== Mus musculus Rap1a – Ras-related protein Rap-1A (entries 1 to 176 of 352) ==

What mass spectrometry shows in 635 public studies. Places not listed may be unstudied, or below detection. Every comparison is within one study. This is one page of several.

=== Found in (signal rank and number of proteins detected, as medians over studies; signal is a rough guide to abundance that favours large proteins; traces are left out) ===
- kidney glomerulus: rank 39 of 8800 (1 study)
- spinal cord macrophages: rank 120 of 8400 (1 study)
- mesangial cells: rank 110 of 3500 (1 study)
- mast cells: rank 160 of 6600 (1 study)
- thymus: rank 190 of 7800 (3 studies, 130 to 1000)
- podocytes: rank 140 of 3500 (1 study)
- spinal cord stem cell cultures: rank 200 of 7700 (1 study)
- glomerulus: rank 170 of 4100 (4 studies, 6 to 2800)
- glomerular endothelial cells: rank 170 of 4000 (1 study)
- intestinal crypt (Paneth cell-enriched): rank 86 of 1000 (1 study)
- blood basophils: rank 170 of 3700 (1 study)
- nucleus pulposus: rank 210 of 4300 (1 study)
- Hoxb8-derived macrophages: rank 230 of 5100 (2 studies, 130 to 340)
- lung endothelial cells: rank 100 of 900 (1 study)
- mIMCD3 cells: rank 250 of 5400 (1 study)
- thoracic aorta: rank 230 of 4400 (2 studies, 100 to 350)
- intestinal smooth muscle: rank 110 of 960 (1 study)
- hematopoietic progenitor cells: rank 300 of 6600 (1 study)
- kidney tubules: rank 290 of 6100 (2 studies, 260 to 310)
- skeletal muscle endothelial cells: rank 110 of 810 (1 study)
- bone marrow inflammatory monocytes: rank 330 of 6700 (1 study)
- spinal cord: rank 240 of 3300 (5 studies, 160 to 640)
- pancreatic islets: rank 390 of 8400 (3 studies, 260 to 2700)
- hippocampal neurons: rank 400 of 8000 (1 study)
- neuroblastoma tumor: rank 410 of 8200 (2 studies, 320 to 490)
- forebrain: rank 410 of 7600 (1 study)
- T cells: rank 380 of 6100 (3 studies, 340 to 3100)
- pancreatic epithelial cells: rank 360 of 5400 (1 study)
- GT1-7 cells: rank 310 of 3700 (1 study)
- aorta: rank 310 of 3600 (5 studies, 39 to 1700)
- heart endothelial cells: rank 150 of 820 (1 study)
- subcutaneous adipose tissue: rank 430 of 6200 (2 studies, 230 to 640)
- gonadal white adipocytes: rank 480 of 7600 (1 study)
- colon (Mus musculus with Citrobacter rodentium): rank 390 of 4700 (1 study)
- BV-2 cells: rank 450 of 6000 (5 studies, 330 to 2900)
- intestinal villus: rank 190 of 1000 (1 study)
- visceral adipose tissue: rank 470 of 6300 (2 studies, 280 to 660)
- brainstem: rank 430 of 5000 (2 studies, 290 to 570)
- striatum: rank 480 of 5700 (7 studies, 390 to 1300)
- forepaw: rank 380 of 3500 (1 study)
- pancreas: rank 550 of 7000 (3 studies, 420 to 870)
- bone marrow pro/pre-B cells: rank 440 of 4200 (1 study)
- aortic root: rank 340 of 2400 (1 study)
- small cell lung cancer cells: rank 530 of 5700 (1 study)
- activated CD4+ T cells: rank 490 of 4600 (2 studies, 320 to 660)
- MutuDC cells: rank 590 of 6400 (1 study)
- glomeruli: rank 730 of 9700 (1 study)
- blood progenitor cells: rank 680 of 8300 (1 study)
- cerebellum: rank 440 of 3400 (9 studies, middle half 300 to 620)
- macrophages: rank 560 of 5500 (2 studies, 110 to 1000)
- brain endothelial cells: rank 470 of 3700 (4 studies, 120 to 1200)
- lens fiber cells: rank 390 of 2300 (1 study)
- back skin: rank 490 of 3600 (1 study)
- RAW264.7 cells: rank 510 of 3800 (4 studies, 360 to 1500)
- right ventricle: rank 590 of 4900 (3 studies, 540 to 2200)
- pericytes: rank 610 of 5000 (1 study)
- superior mesenteric artery: rank 430 of 2400 (1 study)
- frontal cortex: rank 550 of 4000 (2 studies, 350 to 750)
- ventral tegmental area: rank 500 of 3200 (1 study)
- γδT17 cells: rank 710 of 6100 (1 study)
- sciatic nerve: rank 520 of 3300 (3 studies, 300 to 2100)
- leukemia stem cells: rank 720 of 6100 (2 studies, 360 to 1100)
- adipose tissue: rank 770 of 6500 (1 study)
- tenocytes: rank 750 of 6200 (1 study)
- tendon: rank 460 of 2300 (1 study)
- peritoneal macrophages: rank 800 of 6800 (1 study)
- cortico-hippocampal neurons: rank 600 of 3800 (1 study)
- left ventricle: rank 680 of 4900 (4 studies, 550 to 2300)
- stomach: rank 860 of 7700 (3 studies, 340 to 1600)
- Purkinje cells: rank 520 of 2600 (1 study)
- blastocyst: rank 680 of 4400 (3 studies, 230 to 2300)
- liver-recruited macrophages: rank 700 of 4600 (1 study)
- hypothalamus: rank 670 of 4200 (6 studies, 270 to 1100)
- intestine: rank 920 of 7600 (3 studies, 360 to 4000)
- splenic red pulp macrophages: rank 860 of 6400 (1 study)
- hepatocytes: rank 760 of 4900 (4 studies, 540 to 1700)
- neural stem cells: rank 700 of 4000 (3 studies, 590 to 800)
- C2C12 cells: rank 940 of 7200 (1 study)
- bone marrow myeloid cells: rank 190 of 300 (1 study)
- cardiac endothelial cells: rank 520 of 2100 (1 study)
- oocytes: rank 600 of 2800 (4 studies, 280 to 930)
- hippocampus: rank 740 of 4200 (39 studies, middle half 440 to 1300)
- dentate gyrus: rank 790 of 4700 (1 study)
- cerebral cortex: rank 780 of 4500 (13 studies, middle half 510 to 1700)
- prostate: rank 640 of 3100 (2 studies, 300 to 990)
- corpus callosum: rank 890 of 5100 (2 studies, 280 to 1500)
- hippocampal CA pyramidal cell layer: rank 770 of 3800 (1 study)
- lung: rank 930 of 5000 (18 studies, middle half 500 to 1400)
- testis: rank 1100 of 7200 (5 studies, 770 to 3600)
- LM3 cells: rank 1000 of 5800 (1 study)
- brain: rank 900 of 4700 (36 studies, middle half 520 to 1500)
- skeletal muscle: rank 760 of 3300 (13 studies, middle half 660 to 2000)
- MIN6 cells: rank 1200 of 8300 (1 study)
- heart: rank 800 of 3600 (29 studies, middle half 630 to 1600)
- C2C12 myotubes: rank 820 of 3800 (3 studies, 670 to 2100)
- colon: rank 780 of 3300 (10 studies, middle half 320 to 1800)
- E0771 cells: rank 1000 of 6000 (1 study)
- Paneth cells: rank 920 of 4600 (1 study)
- bone marrow-derived macrophages (Mus musculus with Mycobacterium avium): rank 630 of 2100 (1 study)
- peritoneal mast cells: rank 940 of 4700 (1 study)
- gonadal white adipose tissue: rank 440 of 1000 (1 study)
- head: rank 1100 of 5800 (1 study)
- blood plasma: rank 450 of 1000 (2 studies, 180 to 710)
- jejunum: rank 950 of 4500 (4 studies, 540 to 2500)
- calvarial osteoblasts: rank 1000 of 4800 (1 study)
- liver sinusoidal endothelial cells: rank 1200 of 6500 (1 study)
- Paneth cells (Mus musculus with Salmonella enterica): rank 1000 of 4600 (1 study)
- IMG microglial cells: rank 1300 of 7700 (2 studies, 1200 to 1400)
- soleus muscle: rank 950 of 3900 (2 studies, 900 to 1000)
- Renca cells: rank 460 of 920 (1 study)
- quadriceps muscle: rank 1000 of 4200 (2 studies, 630 to 1400)
- gastrocnemius muscle: rank 1100 of 4700 (2 studies, 800 to 1300)
- cultured microglia: rank 1300 of 7000 (1 study)
- spleen: rank 1200 of 6100 (13 studies, middle half 440 to 1500)
- ovary: rank 1300 of 6900 (2 studies, 460 to 2200)
- brown adipose tissue: rank 920 of 3300 (7 studies, 440 to 1300)
- spleen B cells: rank 1300 of 5900 (2 studies, 300 to 2200)
- large intestine: rank 1400 of 7300 (1 study)
- monocytic MDSCs: rank 710 of 1900 (1 study)
- suprachiasmatic nucleus: rank 640 of 1500 (1 study)
- blood myeloid cells: rank 1300 of 6000 (1 study)
- sperm: rank 1100 of 4600 (2 studies)
- thalamus: rank 640 of 1500 (1 study)
- tibialis anterior muscle: rank 820 of 2400 (2 studies, 430 to 1200)
- embryo: rank 1200 of 5400 (2 studies, 1100 to 1400)
- cortical GFP-negative cells: rank 1000 of 3900 (2 studies, 880 to 1200)
- small intestine: rank 1300 of 6000 (2 studies, 1200 to 1400)
- cytotoxic T cells: rank 1400 of 6600 (5 studies, 450 to 1900)
- microglia: rank 1300 of 6000 (9 studies, middle half 170 to 1500)
- cardiomyocytes: rank 1300 of 5800 (2 studies, 410 to 2200)
- bone marrow: rank 1400 of 6200 (3 studies, 240 to 1900)
- rectus femoris muscle: rank 920 of 2700 (1 study)
- medial forebrain bundle: rank 690 of 1500 (1 study)
- gastric epithelial cells: rank 1200 of 4400 (1 study)
- peritoneal exudate cells: rank 1300 of 4700 (1 study)
- dentate gyrus granule cell layer: rank 1100 of 3700 (1 study)
- ventral mesencephalon: rank 720 of 1500 (1 study)
- activated B cells: rank 1600 of 7800 (2 studies, 140 to 3200)
- alveolar macrophages: rank 1200 of 4000 (1 study)
- cortical neurons: rank 1400 of 5800 (4 studies, 1300 to 2300)
- pancreatic cancer cells: rank 1600 of 7100 (1 study)
- liver: rank 1300 of 4800 (71 studies, middle half 820 to 2100)
- nucleus accumbens: rank 740 of 1500 (3 studies, 330 to 1300)
- skeletal muscle fibers: rank 820 of 1800 (1 study)
- lung fibroblasts: rank 1600 of 7100 (1 study)
- bone marrow neutrophils: rank 1200 of 3700 (2 studies, 280 to 2100)
- CD8+ T cells: rank 1600 of 6500 (11 studies, middle half 840 to 1800)
- embryonic cerebral cortex: rank 1600 of 6200 (2 studies, 440 to 2700)
- immortalized bone marrow-derived macrophages: rank 1200 of 3500 (3 studies, 1100 to 2900)
- primary neurons: rank 1900 of 9200 (1 study)
- epididymal white adipose tissue: rank 1400 of 4800 (3 studies, 900 to 3100)
- embryonic fibroblasts: rank 1600 of 6500 (16 studies, middle half 1200 to 2000)
- Hoxb8-derived neutrophils: rank 1300 of 3900 (1 study)
- TtT/GF cells: rank 900 of 2000 (1 study)
- astrocytes: rank 1700 of 6800 (2 studies, 1200 to 2200)
- CD4+ T cells: rank 1700 of 6600 (8 studies, middle half 920 to 2800)
- kidney: rank 1500 of 5100 (24 studies, middle half 1000 to 2100)
- subcutaneous white adipose tissue: rank 1600 of 5900 (2 studies, 1400 to 1900)
- intestinal organoids: rank 1400 of 4400 (2 studies, 1100 to 1700)
- circle of Willis: rank 1300 of 4000 (1 study)
- somites: rank 1900 of 7500 (1 study)
- alveolar type 2 cells: rank 1300 of 3700 (1 study)
- natural killer cells: rank 1500 of 4600 (2 studies, 960 to 2000)
- bone marrow-derived macrophages: rank 1300 of 3600 (11 studies, middle half 450 to 1500)
- bone marrow-derived dendritic cells: rank 1200 of 2900 (2 studies, 620 to 1700)
- hepatoma cells: rank 2100 of 8600 (1 study)
- retina: rank 1500 of 4500 (9 studies, middle half 1200 to 2400)
- embryonic stem cells: rank 1600 of 5000 (15 studies, middle half 1100 to 2700)
- reticulocytes: rank 1000 of 2000 (1 study)
- lung neutrophils: rank 1500 of 4200 (1 study)
- intestinal epithelial cells: rank 1900 of 7300 (1 study)
- anterior presomitic mesoderm: rank 2000 of 7500 (1 study)
- gonadal adipose tissue: rank 1900 of 6400 (1 study)
- muscle satellite cells: rank 1200 of 2700 (1 study)
- muscle: rank 1400 of 3500 (2 studies, 830 to 2000)
- cardiac outflow tract: rank 1900 of 6200 (1 study)